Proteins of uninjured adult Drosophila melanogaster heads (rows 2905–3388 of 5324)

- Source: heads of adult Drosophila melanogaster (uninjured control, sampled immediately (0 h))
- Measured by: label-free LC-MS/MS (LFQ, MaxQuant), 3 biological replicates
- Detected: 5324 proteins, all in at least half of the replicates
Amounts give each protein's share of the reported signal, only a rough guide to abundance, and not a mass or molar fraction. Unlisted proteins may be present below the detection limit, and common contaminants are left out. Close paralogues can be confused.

Sema1b (MIP07328p): 17 ppm; CG5919 (CG5919 protein): 17 ppm; flfl (Serine/threonine-protein phosphatase 4 regulatory subunit 3): 17 ppm; frj (Membrane-bound acylglycerophosphatidylinositol O-acyltransferase frj): 17 ppm; Dh44 (AT14664p): 17 ppm; Dpm1 (Dolichol-phosphate mannosyltransferase subunit 1): 17 ppm; sel (Protein seele): 17 ppm; mnb (Serine/threonine-protein kinase minibrain): 17 ppm; MBD-R2 (Protein MBD-R2): 17 ppm; fat-spondin (Fat-spondin): 17 ppm; Eip63E (Serine/threonine protein kinase): 17 ppm; CstF50 (Cleavage stimulation factor subunit 1): 17 ppm; CG17683 (Probable cytosolic Fe-S cluster assembly factor CG17683): 17 ppm; Abl (Tyrosine-protein kinase Abl): 17 ppm; Dmel\CG6984 (Enoyl-CoA hydratase domain-containing protein 3, mitochondrial): 17 ppm; Tim17b (Translocase of the inner mitochondrial membrane 17b, isoform A): 17 ppm; Naglu (Alpha-N-acetylglucosaminidase): 17 ppm; Dscam3 (Down syndrome cell adhesion molecule 3, isoform F): 17 ppm; modSP (Modular serine protease): 17 ppm; crhbp (IP18706p): 17 ppm; CG3662 (CG3662, isoform A): 17 ppm; Tango4 (Pleiotropic regulator 1): 17 ppm; Dmel\CG13833 (Short-chain dehydrogenase/reductase 3): 17 ppm; CG10011 (SD01389p): 17 ppm.
Pak3 (Non-specific serine/threonine protein kinase): 17 ppm; nAChRalpha4 (Nicotinic acetylcholine receptor alpha4, isoform C): 17 ppm; Prp3 (Precursor RNA processing 3, isoform A): 17 ppm; Kap-alpha1 (Importin subunit alpha): 17 ppm; A2bp1 (RNA-binding Fox protein 1, isoform I): 17 ppm; Dmel\CG5916 (CG5916, isoform A): 17 ppm; mRpL1 (Large ribosomal subunit protein uL1m): 17 ppm; Asap (ArfGAP with SH3 domain, ANK repeat and PH domain-containing protein): 17 ppm; CG9645 (Peptidase S1 domain-containing protein): 17 ppm; Nasp (Nuclear autoantigenic sperm protein homolog): 17 ppm; l(2)06496 (CG9893 protein): 17 ppm; CG17528 (Serine/threonine-protein kinase CG17528): 17 ppm; Pex3 (Peroxisomal biogenesis factor 3): 17 ppm; ND5 (NADH-ubiquinone oxidoreductase chain 5): 17 ppm; CG33295 (FI01864p): 17 ppm; CG40500-PA (Uncharacterized protein, isoform C): 17 ppm; Alg2 (Alpha-1,3/1,6-mannosyltransferase ALG2): 17 ppm; Gfrl (Glial cell line-derived neurotrophic family receptor-like, isoform I): 17 ppm; Jarid2 (Jumonji, AT rich interactive domain protein 2): 17 ppm; Prat (Amidophosphoribosyltransferase): 17 ppm; sev (Protein sevenless): 17 ppm; Dif (Dorsal-related immunity factor, isoform C): 17 ppm; mora (Cysteine and histidine-rich domain-containing protein morgana): 17 ppm; Nup75 (Nuclear pore complex protein Nup75): 17 ppm.
Dmel\CG1673 (Branched-chain-amino-acid aminotransferase): 17 ppm; CG14411 (CG14411): 17 ppm; Cyp9b2 (Cytochrome P450 9b2): 17 ppm; anon-WO0140519.201 (LD40944p): 17 ppm; Dmel\CG7054 (GH14779p): 17 ppm; Rab18 (GH11193p): 17 ppm; Wbp2 (WW domain binding protein 2, isoform F): 17 ppm; CG7601 (Dehydrogenase/reductase SDR family protein 7-like): 17 ppm; Dcps (m7GpppX diphosphatase): 17 ppm; CG9657-RA (CG9657, isoform A): 17 ppm; mRpS22 (GH07821p): 17 ppm; Liprin-gamma (Liprin-gamma, isoform E): 17 ppm; gro (Protein groucho): 17 ppm; CG14730 (RNA helicase aquarius): 17 ppm; Dmac2 (Distal membrane arm assembly component 2): 16 ppm; CG8067 (CG8067, isoform A): 16 ppm; MP1 (Melanization protease 1): 16 ppm; ClC-c (Chloride channel protein): 16 ppm; btz (Barentsz, isoform A): 16 ppm; DS01368.1 (RE25285p): 16 ppm; ebi (F-box-like/WD repeat-containing protein ebi): 16 ppm; Nadsyn (Glutamine-dependent NAD(+) synthetase): 16 ppm; Grx5 (Glutaredoxin): 16 ppm; Steep1 (STING ER exit protein): 16 ppm, seen in 2 of 3.
Miga (Mitoguardin): 16 ppm; SmF (Small nuclear ribonucleoprotein F): 16 ppm; l(2)SH0542 (IP20706p): 16 ppm; Hou (Houki): 16 ppm; ptr (CG2841, isoform A): 16 ppm; SNRPG (Probable small nuclear ribonucleoprotein G): 16 ppm; Non3 (Ribosome production factor 2 homolog): 16 ppm; Acph-1 (Acid phosphatase 1, isoform A): 16 ppm; anon-WO0118547.79 (Uncharacterized protein, isoform C): 16 ppm; CG17323-RA (UDP-glucuronosyltransferase): 16 ppm; CG13026 (Uncharacterized protein, isoform B): 16 ppm; bocks (LEM domain-containing protein Bocksbeutel): 16 ppm; dsh (Segment polarity protein dishevelled): 16 ppm; mRpS35 (LD06441p): 16 ppm; mRpL18 (Large ribosomal subunit protein uL18m): 16 ppm; Not3 (CCR4-NOT transcription complex subunit 3): 16 ppm; Snr1 (GH08712p): 16 ppm; cN-IIIB (7-methylguanosine phosphate-specific 5'-nucleotidase): 16 ppm; Nmdar2 (NMDA receptor 2, isoform F): 16 ppm; Rilpl (RILP-like protein homolog): 16 ppm; Spn55B (SD11922p): 16 ppm; Dm_3R:52023 (Kramer, isoform E): 16 ppm; CG4266 (CG4266, isoform A): 16 ppm; CG34317-RA (CG7950, isoform A): 16 ppm.
fw (Furrowed, isoform A): 16 ppm; Su(var)2-10 (Suppressor of variegation 2-10, isoform H): 16 ppm; Alg-2 (Apoptosis-linked gene-2): 16 ppm; Vps24 (GH14561p): 16 ppm; wat (Fatty acyl-CoA reductase wat): 16 ppm; Targ2 (GH17661p): 16 ppm; Rbpn-5 (LD23155p): 16 ppm; Fit2 (Fermitin 2): 16 ppm; MetRS-m (Methionine--tRNA ligase, mitochondrial): 16 ppm; Ance-3 (Angiotensin-converting enzyme): 16 ppm; dare (NADPH:adrenodoxin oxidoreductase, mitochondrial): 16 ppm; mRpL4 (Large ribosomal subunit protein uL4m): 16 ppm; kal-1-RA (RT10464p): 16 ppm; Hgd (Homogentisate 1,2-dioxygenase): 16 ppm; Dmel\CG3198 (RH42690p): 16 ppm; CG14043 (KIF-binding protein): 16 ppm; qtc (Protein quick-to-court): 16 ppm; Sf3b5 (Splicing factor 3B subunit 5): 16 ppm; alc (5'-AMP-activated protein kinase subunit beta-1): 16 ppm; Dmel\CG7324 (CG7324, isoform A): 16 ppm; CG10508-RG (Uncharacterized protein, isoform J): 16 ppm; CG10616 (Protein odr-4 homolog): 16 ppm; csw (Tyrosine-protein phosphatase corkscrew): 16 ppm; bbc (Bb in a boxcar, isoform A): 16 ppm.
CG11458-RA (RH62628p): 16 ppm; mRpL9 (Large ribosomal subunit protein bL9m): 16 ppm; Cht2 (Probable chitinase 2): 16 ppm; HP1b (FI06908p): 16 ppm; how (Protein held out wings): 16 ppm; tho2 (THO complex subunit 2): 16 ppm; CG4098-PA (Nudix hydrolase domain-containing protein): 16 ppm; Dmel\CG17493 (Uncharacterized protein, isoform B): 16 ppm; Caper (Caper, isoform A): 16 ppm; Tailor (Terminal uridylyltransferase Tailor): 16 ppm; Dmel\CG15717 (CG15717-PA): 16 ppm; Ubr3 (E3 ubiquitin-protein ligase Ubr3): 16 ppm; Dmel\CG1537 (GH02938p): 16 ppm; htk (Hat-trick, isoform D): 16 ppm; Sec71 (LD29171p): 16 ppm; Dmel\CG3663 (Isochorismatase domain-containing protein 1): 16 ppm; Dmel\CG43333 (RE16941p): 16 ppm; Wdr82 (WD repeat-containing protein 82): 16 ppm; zyd (RE28359p): 16 ppm; 87A7-9 (Uncharacterized protein, isoform C): 16 ppm; Dmel\CG2608 (LD19544p): 16 ppm; CG11910-RA (RT10118p): 16 ppm; Cyp6u1 (Probable cytochrome P450 6u1): 15 ppm; Ubc6 (Ubiquitin-conjugating enzyme E2-17 kDa): 15 ppm.
Dmel\CG11857 (Uncharacterized protein, isoform C): 15 ppm; Prp31 (U4/U6 small nuclear ribonucleoprotein Prp31): 15 ppm; SmD2 (Probable small nuclear ribonucleoprotein Sm D2): 15 ppm; Zpr1 (Zinc finger protein ZPR1): 15 ppm; Dmel\CG14933 (GH09228p1): 15 ppm; PlexB (Plexin-B): 15 ppm; CG31808-RC (GEO02462p1): 15 ppm; RhoL (Ras-like GTP-binding protein RhoL): 15 ppm; CG9588 (26S proteasome non-ATPase regulatory subunit 9): 15 ppm; Fam114A (FI01459p): 15 ppm; Atg9 (Autophagy-related protein 9): 15 ppm; CG17761 (IP03637p): 15 ppm; mRpL44 (Mitochondrial ribosomal protein L44): 15 ppm; CG1628-RB (FI24221p1): 15 ppm; CG8726-RB (CG8726, isoform A): 15 ppm; mRpL28 (Large ribosomal subunit protein bL28m): 15 ppm; Gmd (GDP-mannose 4,6 dehydratase): 15 ppm; Picot (Putative inorganic phosphate cotransporter): 15 ppm; S-Lap3 (Cytosol aminopeptidase): 15 ppm; CG13297 (RE64858p): 15 ppm; Sdc (Syndecan): 15 ppm; Nup188 (Nucleoporin Nup188): 15 ppm; mAChR-A (Muscarinic acetylcholine receptor DM1): 15 ppm; Rab39 (FI07418p): 15 ppm.
Cg17746 (protein-serine/threonine phosphatase): 15 ppm; Timp (Tissue inhibitor of metalloproteinase): 15 ppm; Sec8 (Exocyst complex component 4): 15 ppm; CG5532 (Transmembrane protein 14 homolog): 15 ppm; Nup44A (Nucleoporin seh1): 15 ppm; Neos (HL05936p): 15 ppm; LpR1 (Lipophorin receptor 1, isoform P): 15 ppm; CG17026-RA (Inositol-1-monophosphatase): 15 ppm; Dmel\CG4586 (Acyl-coenzyme A oxidase): 15 ppm; Septin1 (Septin-1): 15 ppm; Dmel\CG7182 (CG7182, isoform A): 15 ppm; Efa6 (PH and SEC7 domain-containing protein): 15 ppm; Git (ARF GTPase-activating protein Git): 15 ppm; BcDNA:LD31024 (ER membrane protein complex subunit 4): 15 ppm; Dmel\CG14095 (Uncharacterized protein): 15 ppm; Uaf1 (WD repeat-containing protein 48 homolog): 15 ppm; Glyctk (Glycerate kinase): 15 ppm; U2A (Probable U2 small nuclear ribonucleoprotein A'): 15 ppm; CG40498-RF (FI20903p1): 15 ppm; Rab27 (GH17339p): 15 ppm; Syx6 (RE48509p): 15 ppm; SF1 (SF1 protein): 15 ppm; ssx (Protein sex-lethal): 15 ppm; Pfdn1 (GEO07746p1): 15 ppm.
Dmel\CG5854 (LD23561p): 15 ppm; Dmel\CG11444 (GM14292p): 15 ppm; beg (Probable malonyl-CoA-acyl carrier protein transacylase, mitochondrial): 15 ppm; tyf (Twenty-four, isoform B): 15 ppm; APP-BP1 (Nedd8-activating enzyme E1 regulatory subunit): 15 ppm; Dmel\CG3534 (Xylulose kinase): 15 ppm; Nepl5 (Neprilysin-like 5): 15 ppm; pros (Homeobox protein prospero): 15 ppm; Dmel\CG12581 (FI19613p1): 15 ppm; mew (Integrin alpha-PS1): 15 ppm; Dmel\CG11147 (RH61964p): 15 ppm; MED14 (Mediator of RNA polymerase II transcription subunit 14): 15 ppm; Dredd (Ribokinase): 15 ppm; PGAP1 (GPI inositol-deacylase): 15 ppm; Vti1a (LD27967p): 15 ppm; MESR6 (LD22716p): 15 ppm; ninaB (Carotenoid isomerooxygenase): 15 ppm; anon-WO0118547.268 (CG7970, isoform A): 15 ppm; Bub3 (LD23540p): 15 ppm; CG5853 (SD06390p): 15 ppm; GV1 (GV1, isoform A): 15 ppm; Dmel\CG8607 (Uncharacterized protein): 15 ppm; Dmel\CG6195 (AT06125p): 15 ppm; Ca-Ma2d (Ca[2+] channel Muscle-specific alpha2/delta subunit, isoform A): 15 ppm.
Dmel\CG13293 (Uncharacterized protein, isoform D): 14 ppm; Ibf1 (Insulator binding factor 1, isoform A): 14 ppm; Nhe3 (Sodium/hydrogen exchanger): 14 ppm; XNP (Transcriptional regulator ATRX homolog): 14 ppm; su(f) (Protein suppressor of forked): 14 ppm; Syb (Synaptobrevin): 14 ppm; LPCAT (Lysophosphatidylcholine acyltransferase): 14 ppm; AMPKalpha (Non-specific serine/threonine protein kinase): 14 ppm; Dmel\CG11975 (LD32381p): 14 ppm; GNBP-like3 (GNBP-like 3): 14 ppm; Hpr1 (Hpr1 protein): 14 ppm; SMC1 (Structural maintenance of chromosomes protein): 14 ppm; HtrA2 (Serine protease HTRA2, mitochondrial): 14 ppm; Sarm (NAD(+) hydrolase sarm1): 14 ppm; hoe2 (Hoepel2): 14 ppm; Jheh3 (Epoxide hydrolase): 14 ppm; trv (Trivet, isoform F): 14 ppm; Cyp4s3 (Probable cytochrome P450 4s3): 14 ppm; CG13284-RB (Uncharacterized protein, isoform A): 14 ppm; CG9231 (UPF0389 protein CG9231): 14 ppm; Dmel\CG10513 (GH13495p): 14 ppm; CG8080 (NAD kinase 2, mitochondrial): 14 ppm; Naxe (NAD(P)H-hydrate epimerase): 14 ppm; CG8841 (CG8841, isoform A): 14 ppm.
yrt (Yurt delta): 14 ppm; l(1)G0232 (Tyrosine-protein phosphatase): 14 ppm; ECSIT (Evolutionarily conserved signaling intermediate in Toll pathway, mitochondrial): 14 ppm; Drice (Caspase drICE): 14 ppm; CG13335 (GEO02102p1): 14 ppm; Coq9 (Ubiquinone biosynthesis protein COQ9, mitochondrial): 14 ppm; Dmel\CG2921 (Sugar phosphate phosphatase): 14 ppm; mRpS17 (GEO07594p1): 14 ppm; Vps37B (LD45836p): 14 ppm; mRpS31 (Small ribosomal subunit protein mS31): 14 ppm; CG32486 (Zinc finger TRAF-type-containing protein 1 homolog): 14 ppm; Gmppa (Mannose-1-phosphate guanylyltransferase regulatory subunit alpha): 14 ppm; vlc (LD44824p): 14 ppm; Kcmf1 (E3 ubiquitin-protein ligase Kcmf1): 14 ppm; CG31145 (Extracellular serine/threonine protein CG31145): 14 ppm; PIG-T (Phosphatidylinositol glycan anchor biosynthesis class T): 14 ppm; Mob3 (MOB kinase activator-like 3): 14 ppm; Dmel\CG44000 (Uncharacterized protein, isoform B): 14 ppm; nAChRalpha5 (Nicotinic acetylcholine receptor Dalpha5 subunit): 14 ppm; CG15303 (FI20035p1): 14 ppm; Dmel\CG14314 (AT04491p): 14 ppm; Ccdc6 (LD23434p): 14 ppm; Dmel\CG11964 (LD41978p): 14 ppm; anon-WO0172774.58 (LD47970p): 14 ppm.
Atet (ABC transporter expressed in trachea, isoform A): 14 ppm; CG9527 (Acyl-coenzyme A oxidase): 14 ppm; PIG-K (Putative GPI-anchor transamidase): 14 ppm; Vps8 (Vacuolar protein sorting-associated protein 8 homolog): 14 ppm; Dmel\CG10418 (U6 snRNA-associated Sm-like protein LSm2): 14 ppm; mlt (GH13040p): 14 ppm; CG5515-RA (CG5515, isoform A): 14 ppm; Asph-RB (Aspartyl beta-hydroxylase, isoform J): 14 ppm; Tlk (non-specific serine/threonine protein kinase): 14 ppm; Mmp1 (Matrix metalloproteinase): 14 ppm; r2d2 (R2D2): 14 ppm; Nubp2 (Cytosolic Fe-S cluster assembly factor Nubp2 homolog): 14 ppm; lincRNA.S9020 (CG9689, isoform A): 14 ppm; cer (Crammer): 14 ppm; Cpr65Av (Cuticular protein 65Av): 14 ppm; CG32085 (RH06780p): 14 ppm; Dmel\CG3091 (CG3091, isoform A): 14 ppm; RAF2 (LD37257p): 14 ppm; Dmel\CG7829 (trypsin): 14 ppm; Dmel\CG12560 (Uncharacterized protein, isoform C): 14 ppm; mei-P26 (Protein meiotic P26): 14 ppm; 151989_at (CG3036, isoform A): 14 ppm; Dmel\CG3847 (LD24968p): 14 ppm; brun (Protein brunelleschi): 14 ppm.
Art4 (Probable histone-arginine methyltransferase CARMER): 14 ppm; Cip4-RB (MIP16046p): 14 ppm; mon2 (Protein MON2 homolog): 14 ppm; GstZ1 (Probable maleylacetoacetate isomerase 1): 14 ppm; Dmel\CG14984 (GEO10764p1): 14 ppm; mxt (Eukaryotic translation initiation factor 4E-binding protein Mextli): 14 ppm; Cul4 (Cullin 4, isoform A): 14 ppm; Mtr4 (RNA helicase): 14 ppm; Gmer (Probable GDP-L-fucose synthase): 14 ppm; TpnC47D (Troponin C, isoform 2): 14 ppm; Dmel\CG8578 (CG8578, isoform A): 14 ppm; wtrw (HL04706p): 13 ppm; blp (Mitochondrial import inner membrane translocase subunit Tim16): 13 ppm; CG10399 (IP10508p): 13 ppm; Npc1a (Niemann-Pick type C-1a, isoform E): 13 ppm; Rab4 (Rab4 protein): 13 ppm; abs (ATP-dependent RNA helicase abstrakt): 13 ppm; Fnta (Farnesyl transferase alpha, isoform A): 13 ppm; tfc (RE15268p): 13 ppm; PhKgamma (phosphorylase kinase): 13 ppm; Hmbs (hydroxymethylbilane synthase): 13 ppm; Dmel\CG11178 (LD19061p): 13 ppm; Adar (Double-stranded RNA-specific editase Adar): 13 ppm; Dmel\CG9344 (U6 snRNA-associated Sm-like protein LSm6): 13 ppm.
S6k (Ribosomal protein S6 kinase): 13 ppm; c-SP8 (CLIP domain-containing serine protease): 13 ppm; Pgant7 (N-acetylgalactosaminyltransferase 7): 13 ppm; Nup93-2 (Nuclear pore protein): 13 ppm; Alg11 (GDP-Man:Man(3)GlcNAc(2)-PP-Dol alpha-1,2-mannosyltransferase): 13 ppm; gry (Gryzun): 13 ppm; Dmel\CG5577 (CG5577, isoform A): 13 ppm; Arc1 (Activity-regulated cytoskeleton associated protein 1): 13 ppm; Arfip (Arfaptin): 13 ppm; Patr-1 (BcDNA.LD27979): 13 ppm; barc (Barricade, isoform A): 13 ppm; OstStt3 (Oligosaccharyl transferase 3): 13 ppm; Chd1 (Chromodomain-helicase-DNA-binding protein 1): 13 ppm; moody (Moody, isoform C): 13 ppm; TfIIFbeta (General transcription factor IIF subunit 2): 13 ppm; Dis3 (Dis3, isoform A): 13 ppm; NT5E-2 (Ecto-5-nucleotidase 2, isoform A): 13 ppm; snama (Something that sticks like glue, isoform A): 13 ppm; Dmel\CG44242 (GM12693p): 13 ppm; Surf1 (SURF1-like protein): 13 ppm; Ubr1 (E3 ubiquitin-protein ligase UBR1): 13 ppm; att-ORFA (Alternative testis transcripts open reading frame A, isoform A): 13 ppm; OXA1L (BcDNA.GH02220): 13 ppm; BcDNA.GH05582 (CG8740, isoform D): 13 ppm.
Dmel\CG10560 (GH11066p): 13 ppm; SLC22A (RE69557p): 13 ppm; Rtf1 (RNA polymerase-associated protein Rtf1): 13 ppm; CG42672 (Ankyrin repeat-rich membrane spanning, isoform D): 13 ppm; shop (Sulfite oxidase, mitochondrial): 13 ppm; Mrp4 (Multidrug resistance protein 4): 13 ppm; CG11337 (GM16802p): 13 ppm; red (RH05737p): 13 ppm; Dmel\CG3246 (FI04421p): 13 ppm; Nup153 (Nuclear pore complex protein Nup153): 13 ppm; CG11870-RD (Nuak family kinase, isoform E): 13 ppm; Su(dx) (E3 ubiquitin-protein ligase Su(dx)): 13 ppm; CG8245 (RE54285p): 13 ppm; CG2065 (CG2065, isoform A): 13 ppm; Sec15 (Exocyst complex component 6): 13 ppm; Myo95E (Myosin 95E, isoform E): 13 ppm; mRpL2 (Mitochondrial ribosomal protein L2): 13 ppm; Ugt35a (UDP-glycosyltransferase): 13 ppm; Hydr1 (Alpha/beta hydrolase 1, isoform A): 13 ppm; S-Lap4 (Cytosol aminopeptidase): 13 ppm; CT28427 (Fatty acyl-CoA reductase): 13 ppm; Pi3K68D (LD28067p): 13 ppm; Lnk (Lnk, isoform E): 13 ppm; robl (Dynein light chain roadblock): 13 ppm.
twit (UPAR/Ly6 domain-containing protein twit): 13 ppm; C1GalTA (Glycoprotein-N-acetylgalactosamine 3-beta-galactosyltransferase 1): 13 ppm, seen in 2 of 3; Ufsp2 (Probable Ufm1-specific protease 2): 13 ppm; Ser7 (GH14088p): 13 ppm; CG9801 (PP2C-like domain-containing protein CG9801): 13 ppm; spartin (Protein spartin): 13 ppm; Dmel\CG17698 (calcium/calmodulin-dependent protein kinase): 13 ppm; Nipped-B (Nipped-B protein): 13 ppm; CG2010 (CG2010, isoform A): 13 ppm; Dmel\CG2076 (CG2076, isoform A): 13 ppm; Lrpprc2 (UT01249p): 13 ppm; Dpck (Dephospho-CoA kinase): 13 ppm; betaTub60D (Tubulin beta chain): 13 ppm; CG7860 (Probable isoaspartyl peptidase/L-asparaginase CG7860): 13 ppm; ORF2 (ORF2): 13 ppm; Prx4 (thioredoxin-dependent peroxiredoxin): 13 ppm; Daao2 (D-amino acid oxidase 2, isoform A): 13 ppm; mRpL50 (Large ribosomal subunit protein mL50): 13 ppm; Tpr2 (Tetratricopeptide repeat protein 2, isoform D): 13 ppm; CG15014 (THUMP domain-containing protein 1 homolog): 13 ppm; stumps (Stumps, isoform F): 13 ppm; Dmel\CG14434 (CG14434-PA): 13 ppm; Dmel\CG12355 (Uncharacterized protein, isoform B): 13 ppm; Idua (Alpha-L-iduronidase): 13 ppm.
Top1 (DNA topoisomerase 1): 12 ppm; Pli (Protein pellino): 12 ppm; Dmel\CG3061 (RH07106p): 12 ppm; CG13627-RB (Uncharacterized protein, isoform C): 12 ppm; Tmem186 (Transmembrane protein 186): 12 ppm; Dmel\CG31436 (IP12392p): 12 ppm; RtcB (RNA-splicing ligase RtcB homolog): 12 ppm; wun (Putative phosphatidate phosphatase): 12 ppm; Prp40 (LD24714p): 12 ppm; rudhira (Rudhira, isoform C): 12 ppm; CG6227 (Probable ATP-dependent RNA helicase DDX46): 12 ppm; Tl (Protein toll): 12 ppm; milt (Trafficking kinesin-binding protein milt): 12 ppm; Jhbp12 (Juvenile hormone binding protein 12): 12 ppm; CT33252 (AT18603p): 12 ppm; crol (Crooked legs, isoform D): 12 ppm; Rep (Rab proteins geranylgeranyltransferase component A): 12 ppm; CG7231-RD (CG7231, isoform C): 12 ppm; tun (Protein N-terminal glutamine amidohydrolase): 12 ppm; SP2637 (SP2637, isoform D): 12 ppm; bs13c01.y1 (Mitochondrial fission process protein 1): 12 ppm; CG2224-RA (CG2224, isoform A): 12 ppm; mRpL43 (Mitochondrial ribosomal protein L43): 12 ppm; Dmel\CG14770 (GEO13396p1): 12 ppm.
ash2 (Set1/Ash2 histone methyltransferase complex subunit ASH2): 12 ppm; Mettl1 (tRNA (guanine-N(7)-)-methyltransferase): 12 ppm; BG:DS00797.2 (Glucose-6-phosphate 1-epimerase): 12 ppm; Vps28 (Vacuolar protein sorting-associated protein 28 homolog): 12 ppm; EMC3 (ER membrane protein complex subunit 3): 12 ppm; Fire-like (ascorbate ferrireductase (transmembrane)): 12 ppm; mRpS18B (Small ribosomal subunit protein mS40): 12 ppm; Dmel\CG16713 (RH15675p): 12 ppm; CG9798 (Elongation of very long chain fatty acids protein): 12 ppm; PGS1 (CDP-diacylglycerol--glycerol-3-phosphate 3-phosphatidyltransferase): 12 ppm; CG11976 (Uncharacterized protein, isoform A): 12 ppm; CG17065 (N-acetylglucosamine-6-phosphate deacetylase): 12 ppm; CG17374-RB (Fatty acid synthase 3): 12 ppm; polybromo (Polybromo): 12 ppm; cdc14 (Cell division cycle 14, isoform B): 12 ppm; Pus7 (Pseudouridylate synthase 7 homolog): 12 ppm; anon-EST:Posey113 (LD13611p): 12 ppm; Sap130 (Sin3A-associated protein 130, isoform A): 12 ppm; Dmel\CG7724 (GH25466p): 12 ppm; CG4699 (CG4699 protein): 12 ppm; CG8230 (Dymeclin): 12 ppm; Gar1 (H/ACA ribonucleoprotein complex subunit 1): 12 ppm; Veneno (Veneno): 12 ppm; Pex14 (Peroxin 14): 12 ppm.
Dmel\CG44008 (Uncharacterized protein, isoform A): 12 ppm; Trabd (RE12073p): 12 ppm; CG15506 (Uncharacterized protein): 12 ppm; CG30291 (CDK5RAP3 protein homolog): 12 ppm; Dmel\CG5731 (Alpha-galactosidase): 12 ppm; CG12288 (RRM domain-containing protein): 12 ppm; ninaG (Neither inactivation nor afterpotential protein G): 12 ppm; mRNA-cap (mRNA-capping enzyme): 12 ppm; Vmat (RE38567p): 12 ppm; Dmel\CG6870 (CG6870, isoform A): 12 ppm; Acbp8 (LD35087p): 12 ppm; Elp1 (Elongator complex protein 1): 12 ppm; CG13675-RB (IP20352p): 12 ppm; Dmel\CG15012 (GEO04055p1): 12 ppm; Cog7 (Conserved oligomeric Golgi complex subunit 7): 12 ppm; CG17093 (GH11711p): 12 ppm; mRpS26 (Small ribosomal subunit protein mS26): 12 ppm; mRpL45 (Large ribosomal subunit protein mL45): 12 ppm; Cyp305a1 (Probable cytochrome P450 305a1): 12 ppm; Dgkepsilon (Diacylglycerol kinase): 12 ppm; enc (Protein encore): 12 ppm; BcDNA:LP03131 (Cytidine deaminase): 12 ppm; strat (Guanine nucleotide exchange factor MSS4 homolog): 12 ppm; Srp19 (Signal recognition particle 19 kDa protein): 12 ppm.
Epp (Ecdysteroid-phosphate phosphatase): 12 ppm; fh (Frataxin homolog, mitochondrial): 12 ppm; Q9VHR2 (Uncharacterized protein, isoform E): 12 ppm; mRpS16 (Small ribosomal subunit protein bS16m): 12 ppm; VGlut2 (Sialin): 12 ppm; CG30392-RA (Uncharacterized protein, isoform A): 12 ppm; Dmel\CG15096 (Putative inorganic phosphate cotransporter): 12 ppm; Argk3 (arginine kinase): 12 ppm; Balat (Beta-alanine transporter): 12 ppm; Dmel\CG15544 (LP06141p): 12 ppm; Dmel\CG9425 (CG9425, isoform B): 12 ppm; CG5822 (LP22840p): 12 ppm; Atg4a (Cysteine protease): 12 ppm; b6 (B6): 12 ppm; Idgf5 (Chitinase-like protein Idgf5): 12 ppm; Dmel\CG12025 (RH22148p): 12 ppm; Dmel\CG16986 (GEO12033p1): 12 ppm; Cyp12c1 (Probable cytochrome P450 12c1, mitochondrial): 12 ppm; CG16772 (CG16772 protein): 12 ppm; Cirl (Latrophilin Cirl): 12 ppm; Tmx3 (LD24073p): 12 ppm; Ccz1 (Vacuolar fusion protein CCZ1 homolog): 12 ppm; Dmel\CG12822 (GH21247p): 12 ppm; St3 (Sulfotransferase 3, isoform B): 12 ppm.
yellow-d2 (RH49821p): 12 ppm; Dmel\CG43901 (Uncharacterized protein, isoform C): 12 ppm; TfIIB (Transcription initiation factor IIB): 12 ppm; Dmel\CG17660 (GH17801p): 12 ppm.